# Tau-tubulin kinase 1 (TTBK1), Homo sapiens

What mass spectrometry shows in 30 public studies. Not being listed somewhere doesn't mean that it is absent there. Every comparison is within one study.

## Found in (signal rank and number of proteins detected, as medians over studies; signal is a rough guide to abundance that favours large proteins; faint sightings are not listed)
- iPSC-derived neural stem cells (Homo sapiens with Zika virus) | #97 of 1500 (1 study)
- iPSC-derived neural stem cells | #180 of 1500 (1 study)
- iPSC-derived neural stem cells (Homo sapiens with Dengue virus) | #200 of 1500 (1 study)
- testis | #270 of 2000 (1 study)
- decidua | #820 of 1900 (1 study)
- prefrontal cortex | #2600 of 8500 (1 study)
- ABC-1 cells | #2100 of 3300 (1 study)
- motor cortex | #2000 of 3000 (1 study)
- white matter | #3100 of 6900 (1 study)
- iPSC-derived cortical neurons | #2600 of 4600 (1 study)
- RERF-LC-KJ cells | #2200 of 3300 (1 study)
- induced neurons | #3500 of 7800 (2 studies, 3400 to 3700)
- MAST109 cells | #3900 of 8700 (1 study)
- KCNR cells | #4000 of 8700 (1 study)
- hippocampus | #3000 of 4700 (2 studies, 2400 to 3500)
- entorhinal cortex | #3100 of 4800 (1 study)
- Mast97 cells | #4500 of 8700 (1 study)
- cerebral cortex | #3700 of 5600 (3 studies, 3400 to 3900)
- SH-SY5Y cells | #4700 of 7500 (3 studies, 4200 to 5100)
- hippocampal graft (Homo sapiens with Mus musculus) | #4700 of 7600 (1 study)
- iPSC-derived dopaminergic neurons | #5500 of 8800 (1 study)
- NB1 cells | #5500 of 8300 (2 studies, 4300 to 6600)
- liver endothelial cells | #5600 of 8400 (1 study)

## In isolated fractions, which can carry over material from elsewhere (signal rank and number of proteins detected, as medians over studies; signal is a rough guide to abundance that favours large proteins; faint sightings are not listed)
- cerebral cortex, microvessels | #1700 of 6100 (1 study)

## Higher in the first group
- cortical organoids (IDMA medium) vs undifferentiated iPSCs — 10-week cortical organoids differentiated from human induced pluripotent stem cells vs human induced pluripotent stem cells (UCLiOO017-A-1 line) — quantified only in IDMA organoid (n=3)
- Ngn2-induced neurons (18 days) vs hiPSCs — human hiPSC-derived Ngn2-induced neurons vs human hiPSCs — 28× (n=2)
- day 6 vs day 0 of neuronal differentiation — H9 human embryonic stem cells differentiating into induced neurons by NGN2 induction — 1.3× (n=2)
- day 8 vs day 0 of neuronal differentiation — H9 human embryonic stem cells differentiating into induced neurons by NGN2 induction — 2.5× (n=2)
- day 10 vs day 0 of neuronal differentiation — H9 human embryonic stem cells differentiating into induced neurons by NGN2 induction — 3.5× (n=2)
- day 12 vs day 0 of neuronal differentiation — H9 human embryonic stem cells differentiating into induced neurons by NGN2 induction — 4.3× (n=2)
- 9 days of differentiation vs undifferentiated iPSCs — human iPSC-derived NGN2-induced glial-free excitatory neurons (igNeurons) differentiated from iPSCs — quantified only in Day 9 (n=3)
- day 40 neurons vs undifferentiated iPSCs — human iPSC-derived NGN2-induced glial-free excitatory neurons (igNeurons) differentiated from iPSCs — quantified only in Day 40 (n=3)
- day 5 vs day 0 of doxycycline-induced NGN3 differentiation — human NGN3-inducible iPSC-derived neurons (NGN3m line) differentiated in culture — quantified only in Day 5 (n=3)
- day 5 vs day 3 of doxycycline-induced NGN3 differentiation — human NGN3-inducible iPSC-derived neurons (NGN3m line) differentiated in culture — quantified only in Day 5 (n=3)
- differentiated vs undifferentiated, wild type — human SH-SY5Y neuroblastoma cells — quantified only in Diff WT (n=3)

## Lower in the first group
- H1N1 (MOI 5, 5 days) vs mock infection — human iPSC-derived (KOLF2.1J) neurons differentiated for 21 days — 1.5× (n=3)
- day 15 of differentiation vs day 0, wild type — human LUHMES cells differentiated towards neurons in culture — 2× (n=3)